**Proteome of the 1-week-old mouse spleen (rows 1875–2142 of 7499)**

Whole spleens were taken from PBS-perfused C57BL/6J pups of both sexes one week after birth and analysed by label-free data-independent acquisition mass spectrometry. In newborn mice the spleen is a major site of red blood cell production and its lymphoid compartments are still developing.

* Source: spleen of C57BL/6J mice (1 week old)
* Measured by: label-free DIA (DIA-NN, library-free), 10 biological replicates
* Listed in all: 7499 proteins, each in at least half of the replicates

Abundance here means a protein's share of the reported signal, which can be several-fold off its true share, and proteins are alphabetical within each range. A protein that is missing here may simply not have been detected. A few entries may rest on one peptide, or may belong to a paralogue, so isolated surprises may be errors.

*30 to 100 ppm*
* Acat2 (Acetyl-CoA acetyltransferase, cytosolic)
* Ada (Adenosine deaminase)
* Adar (Double-stranded RNA-specific adenosine deaminase)
* Adissp (Adipose-secreted signaling protein)
* Adpgk (ADP-dependent glucokinase)
* Afg3l2 (Mitochondrial inner membrane m-AAA protease component AFG3L2)
* Agfg1 (Arf-GAP domain and FG repeat-containing protein 1)
* Agps (Alkyldihydroxyacetonephosphate synthase, peroxisomal)
* Ahsg (Alpha-2-HS-glycoprotein)
* Akr1b10 (Aldo-keto reductase family 1, member B10 (aldose reductase))
* Akr1b8 (Aldose reductase-related protein 2)
* Akt1 (RAC-alpha serine/threonine-protein kinase)
* Alas2 (5-aminolevulinate synthase, erythroid-specific, mitochondrial)
* Alox5ap (Arachidonate 5-lipoxygenase-activating protein)
* Anxa4 (Annexin A4)
* Ap1g1 (AP-1 complex subunit gamma-1)
* Apoa2 (Apolipoprotein A-II)
* Apobec3 (DNA dC->dU-editing enzyme APOBEC-3)
* Aqr (RNA helicase aquarius)
* Arfgap2 (ADP-ribosylation factor GTPase-activating protein 2)
* Arglu1 (Arginine and glutamate-rich protein 1)
* Arhgap17 (Rho GTPase-activating protein 17)
* Arhgap25 (Rho GTPase-activating protein 25)
* Arhgef7 (Rho guanine nucleotide exchange factor 7)
* Asb6 (Ankyrin repeat and SOCS box protein 6)
* Asrgl1 (Isoaspartyl peptidase/L-asparaginase)
* Atad3a (ATPase family AAA domain-containing protein 3A)
* Atp6v1f (V-type proton ATPase subunit F)
* Atp6v1g1 (V-type proton ATPase subunit G 1)
* Aurkb (Aurora kinase B)
* Bace2 (Beta-secretase 2)
* Bag1 (BAG family molecular chaperone regulator 1)
* Bak1 (Bcl-2 homologous antagonist/killer)
* Bin1 (Myc box-dependent-interacting protein 1)
* Bnip1 (Vesicle transport protein SEC20)
* C3 (Complement C3)
* Carm1 (Histone-arginine methyltransferase CARM1)
* Casp6 (Caspase-6)
* Cav1 (Caveolin-1)
* Ccdc124 (Coiled-coil domain-containing protein 124)
* Cd2bp2 (CD2 antigen cytoplasmic tail-binding protein 2)
* Cdca8 (Borealin)
* Cdipt (CDP-diacylglycerol--inositol 3-phosphatidyltransferase)
* Cdk11b (Cyclin-dependent kinase 11B)
* Cdk2 (Cyclin-dependent kinase 2)
* Cdk2ap1 (Cyclin-dependent kinase 2-associated protein 1)
* Cdk6 (Cyclin-dependent kinase 6)
* Cenpv (Centromere protein V)
* Cept1 (Choline/ethanolaminephosphotransferase 1)
* Cggbp1 (CGG triplet repeat-binding protein 1)
* Cherp (Calcium homeostasis endoplasmic reticulum protein)
* Chtop (Chromatin target of PRMT1 protein)
* Cirbp (Cold-inducible RNA-binding protein)
* Cisd1 (CDGSH iron-sulfur domain-containing protein 1)
* Ckap5 (Cytoskeleton-associated protein 5)
* Cldn13 (Claudin-13)
* Cltb (Clathrin light chain B)
* Cluh (Clustered mitochondria protein homolog)
* Cmas (N-acylneuraminate cytidylyltransferase)
* Col12a1 (Collagen alpha-1(XII) chain)
* Col4a1 (Collagen alpha-1(IV) chain)
* Colgalt1 (Procollagen galactosyltransferase 1)
* Commd9 (COMM domain-containing protein 9)
* Cops8 (COP9 signalosome complex subunit 8)
* Cpsf7 (Cleavage and polyadenylation specificity factor subunit 7)
* Csnk1a1 (Casein kinase I isoform alpha)
* Cstf1 (Cleavage stimulation factor subunit 1)
* Cul1 (Cullin-1)
* Cwc15 (Spliceosome-associated protein CWC15 homolog)
* Cybb (NADPH oxidase 2)
* Dcaf8 (DDB1- and CUL4-associated factor 8)
* Dck (Deoxycytidine kinase)
* Ddah2 (Putative hydrolase DDAH2)
* Ddx42 (ATP-dependent RNA helicase DDX42)
* Dnajc11 (DnaJ homolog subfamily C member 11)
* Dnajc2 (DnaJ homolog subfamily C member 2)
* Dr1 (Protein Dr1)
* Drap1 (Dr1-associated corepressor)
* Drg2 (Developmentally-regulated GTP-binding protein 2)
* Dsg2 (Desmoglein-2)
* Dync2i1 (Cytoplasmic dynein 2 intermediate chain 1)
* Eci1 (Enoyl-CoA delta isomerase 1, mitochondrial)
* Ecpas (Proteasome adapter and scaffold protein ECM29)
* Eif2s3y (Eukaryotic translation initiation factor 2 subunit 3, Y-linked)
* Elp3 (Elongator complex protein 3)
* Eml4 (Echinoderm microtubule-associated protein-like 4)
* Ensa (Alpha-endosulfine)
* Epdr1 (Mammalian ependymin-related protein 1)
* Eps15l1 (Epidermal growth factor receptor substrate 15-like 1)
* Evl (Ena/VASP-like protein)
* Exosc7 (Exosome complex exonuclease RRP42)
* FAM120A (Constitutive coactivator of PPAR-gamma-like protein 1)
* Fbln1 (Fibulin-1)
* Fip1l1 (Pre-mRNA 3'-end-processing factor FIP1)
* Fkbp10 (Peptidyl-prolyl cis-trans isomerase FKBP10)
* Fkbp5 (Peptidyl-prolyl cis-trans isomerase FKBP5)
* Fkbp8 (Peptidyl-prolyl cis-trans isomerase FKBP8)
* Fundc2 (FUN14 domain-containing protein 2)
* Gdpd2 (Glycerophosphoinositol inositolphosphodiesterase GDPD2)
* Gemin5 (Gem-associated protein 5)
* Glyctk (Glycerate kinase)
* Gm6569 (Predicted gene 6569)
* Gmpr2 (GMP reductase 2)
* Gpd2 (Glycerol-3-phosphate dehydrogenase, mitochondrial)
* Gtf2f1 (General transcription factor IIF subunit 1)
* Gyg1 (Glycogenin-1)
* H2-K1 (H-2 class I histocompatibility antigen, K-B alpha chain)
* H2-Q10 (H-2 class I histocompatibility antigen, Q10 alpha chain)
* Hbq1b (Globin d1)
* Hdgfl2 (Hepatoma-derived growth factor-related protein 2)
* Hectd1 (E3 ubiquitin-protein ligase HECTD1)
* Hgs (Hepatocyte growth factor-regulated tyrosine kinase substrate)
* Hpcal1 (Hippocalcin-like protein 1)
* Hsbp1 (Heat shock factor-binding protein 1)
* Hspa4l (Heat shock 70 kDa protein 4L)
* Htra2 (Serine protease HTRA2, mitochondrial)
* Ifrd2 (Interferon-related developmental regulator 2)
* Igf2bp3 (Insulin-like growth factor 2 mRNA-binding protein 3)
* Ikzf3 (Zinc finger protein Aiolos)
* Il16 (Pro-interleukin-16)
* Irf2bp2 (Interferon regulatory factor 2-binding protein 2)
* Isca2 (Iron-sulfur cluster assembly 2 homolog, mitochondrial)
* Ist1 (IST1 homolog)
* Itga4 (Integrin alpha-4)
* Itih5 (Inter-alpha-trypsin inhibitor heavy chain H5)
* Itpa (Inosine triphosphate pyrophosphatase)
* Kctd11 (BTB/POZ domain-containing protein KCTD11)
* Kif11 (Kinesin-like protein KIF11)
* Kif4 (Chromosome-associated kinesin KIF4)
* Lrpap1 (Alpha-2-macroglobulin receptor-associated protein)
* Lrrc40 (Leucine-rich repeat-containing protein 40)
* Lsm2 (U6 snRNA-associated Sm-like protein LSm2)
* Lyar (Cell growth-regulating nucleolar protein)
* Lyrm4 (LYR motif-containing protein 4)
* Lzic (Protein LZIC)
* Magea6 (MAGE family member A6)
* Mansc1 (MANSC domain-containing protein 1)
* Map1lc3b (Microtubule-associated protein 1 light chain 3 beta)
* Map2k2 (Dual specificity mitogen-activated protein kinase kinase 2)
* Map2k3 (Dual specificity mitogen-activated protein kinase kinase 3)
* Metap1 (Methionine aminopeptidase 1)
* Mfap4 (Microfibril-associated glycoprotein 4)
* Mrc1 (Macrophage mannose receptor 1)
* Mrpl58 (Large ribosomal subunit protein mL62)
* Ms4a1 (B-lymphocyte antigen CD20)
* Mt-Cyb (Cytochrome b)
* Mtx1 (Metaxin-1)
* Mvp (Major vault protein)
* Myadm (Myeloid-associated differentiation marker)
* Mydgf (Myeloid-derived growth factor)
* Mylk3 (Myosin light chain kinase 3)
* Myo1c (Unconventional myosin-Ic)
* Naa10 (N-alpha-acetyltransferase 10)
* Ncstn (Nicastrin)
* Ndufa11 (NADH dehydrogenase [ubiquinone] 1 alpha subcomplex subunit 11)
* Nif3l1 (NIF3-like protein 1)
* Nipsnap2 (Protein NipSnap homolog 2)
* Nit2 (Omega-amidase NIT2)
* Nop16 (Nucleolar protein 16)
* Nop2 (28S rRNA (cytosine-C(5))-methyltransferase)
* Npepps (Puromycin-sensitive aminopeptidase)
* Nploc4 (Nuclear protein localization protein 4 homolog)
* Nrf1 (Nuclear respiratory factor 1)
* Nudt19 (Acyl-coenzyme A diphosphatase NUDT19)
* Nudt9 (ADP-ribose pyrophosphatase, mitochondrial)
* Nup153 (Nuclear pore complex protein Nup153)
* Nusap1 (Nucleolar and spindle-associated protein 1)
* Ociad1 (OCIA domain-containing protein 1)
* Ogt (UDP-N-acetylglucosamine--peptide N-acetylglucosaminyltransferase 110 kDa subunit)
* Osgep (tRNA N6-adenosine threonylcarbamoyltransferase)
* Ostc (Oligosaccharyltransferase complex subunit OSTC)
* Parva (Alpha-parvin)
* Pbk (Lymphokine-activated killer T-cell-originated protein kinase)
* Pcbd2 (Pterin-4-alpha-carbinolamine dehydratase 2)
* Pcyox1 (Prenylcysteine oxidase 1)
* Pde12 (2',5'-phosphodiesterase 12)
* Pds5a (Sister chromatid cohesion protein PDS5 homolog A)
* Phpt1 (14 kDa phosphohistidine phosphatase)
* Plaa (Phospholipase A-2-activating protein)
* Plcg2 (1-phosphatidylinositol 4,5-bisphosphate phosphodiesterase gamma-2)
* Plekho2 (Pleckstrin homology domain-containing family O member 2)
* Pold1 (DNA polymerase delta catalytic subunit)
* Pole3 (DNA polymerase epsilon subunit 3)
* Polr2a (DNA-directed RNA polymerase II subunit RPB1)
* Polr2f (DNA-directed RNA polymerases I, II, and III subunit RPABC2)
* Ppif (Peptidyl-prolyl cis-trans isomerase F, mitochondrial)
* Ppm1b (Protein phosphatase 1B)
* Ppp2r2a (Serine/threonine-protein phosphatase 2A 55 kDa regulatory subunit B alpha isoform)
* Ppp3r1 (Calcineurin subunit B type 1)
* Ppp6r1 (Serine/threonine-protein phosphatase 6 regulatory subunit 1)
* Preb (Guanine nucleotide-exchange factor SEC12)
* Prim2 (DNA primase large subunit)
* Prkag1 (5'-AMP-activated protein kinase subunit gamma-1)
* Prpf38a (Pre-mRNA-splicing factor 38A)
* Prpf4 (U4/U6 small nuclear ribonucleoprotein Prp4)
* Prxl2a (Peroxiredoxin-like 2A)
* Psmb9 (Proteasome subunit beta type-9)
* Ptgr2 (Prostaglandin reductase 2)
* Ptk7 (Inactive tyrosine-protein kinase 7)
* Ptpn1 (Tyrosine-protein phosphatase non-receptor type 1)
* Ptprcap (Protein tyrosine phosphatase receptor type C-associated protein)
* Pts (6-pyruvoyl tetrahydrobiopterin synthase)
* Pygl (Glycogen phosphorylase, liver form)
* Pzp (Pregnancy zone protein)
* Q91V76 (Ester hydrolase C11orf54 homolog)
* Rab21 (Ras-related protein Rab-21)
* Rap2c (Ras-related protein Rap-2c)
* Rbm10 (RNA-binding protein 10)
* Rfc3 (Replication factor C subunit 3)
* Rfesd (Rieske domain-containing protein)
* Rgs10 (Regulator of G-protein signaling 10)
* Rheb (GTP-binding protein Rheb)
* Rnf123 (E3 ubiquitin-protein ligase RNF123)
* Rnmt (mRNA cap guanine-N(7) methyltransferase)
* Sdf2l1 (Stromal cell-derived factor 2-like protein 1)
* Sdhd (Succinate dehydrogenase [ubiquinone] cytochrome b small subunit, mitochondrial)
* Sec24c (Sec24-related gene family, member C (S. cerevisiae))
* Serpinc1 (Antithrombin-III)
* Sh3bp1 (SH3 domain-binding protein 1)
* Sh3glb1 (Endophilin-B1)
* Slbp (Histone RNA hairpin-binding protein)
* Slc11a2 (Natural resistance-associated macrophage protein 2)
* Slc7a1 (High affinity cationic amino acid transporter 1)
* Smarcb1 (SWI/SNF-related matrix-associated actin-dependent regulator of chromatin subfamily B member 1)
* Sp100 (Nuclear autoantigen Sp-100)
* Sparc (SPARC)
* Srp14 (Signal recognition particle 14 kDa protein)
* Srpk1 (SRSF protein kinase 1)
* Stag2 (Cohesin subunit SA-2)
* Stard10 (START domain-containing protein 10)
* Syk (Tyrosine-protein kinase SYK)
* Tango2 (Transport and Golgi organization 2 homolog)
* Taok3 (Serine/threonine-protein kinase TAO3)
* Tars3 (Threonine--tRNA ligase 2, cytoplasmic)
* Tcof1 (Treacle protein)
* Thumpd1 (THUMP domain-containing protein 1)
* Thumpd3 (tRNA (guanine(6)-N(2))-methyltransferase THUMP3)
* Timm10 (Mitochondrial import inner membrane translocase subunit Tim10)
* Timm44 (Mitochondrial import inner membrane translocase subunit TIM44)
* Timm8b (Mitochondrial import inner membrane translocase subunit Tim8 B)
* Tiprl (TIP41-like protein)
* Tmcc2 (Transmembrane and coiled-coil domains protein 2)
* Tmed5 (Transmembrane emp24 domain-containing protein 5)
* Tmed7 (Transmembrane p24-trafficking protein 7)
* Tmx3 (Protein disulfide-isomerase TMX3)
* Tmx4 (Thioredoxin-related transmembrane protein 4)
* Tnpo2 (Transportin-2)
* Tnr (Tenascin-R)
* Tomm6 (Mitochondrial import receptor subunit TOM6 homolog)
* Tomm7 (Mitochondrial import receptor subunit TOM7 homolog)
* Tram1 (Translocating chain-associated membrane protein 1)
* Treml1 (Trem-like transcript 1 protein)
* Tsc22d4 (TSC22 domain family protein 4)
* Ttbk1 (Tau-tubulin kinase 1)
* Tubb1 (Tubulin beta-1 chain)
* Txndc9 (Thioredoxin domain-containing protein 9)
* Txnrd2 (Thioredoxin reductase 2, mitochondrial)
* Uap1l1 (UDP-N-acetylhexosamine pyrophosphorylase-like protein 1)
* Ubac1 (Ubiquitin-associated domain-containing protein 1)
* Ube2a (Ubiquitin-conjugating enzyme E2 A)
* Ubfd1 (Ubiquitin domain-containing protein UBFD1)
* Ubr4 (E3 ubiquitin-protein ligase UBR4)
* Vma21 (Vacuolar ATPase assembly integral membrane protein Vma21)
* Wdr43 (WD repeat-containing protein 43)
* Yy1 (Transcriptional repressor protein YY1)
* Zc3h15 (Zinc finger CCCH domain-containing protein 15)
* Zc3hav1 (Zinc finger CCCH-type antiviral protein 1)
* Zxdb (Zinc finger X-linked protein ZXDB)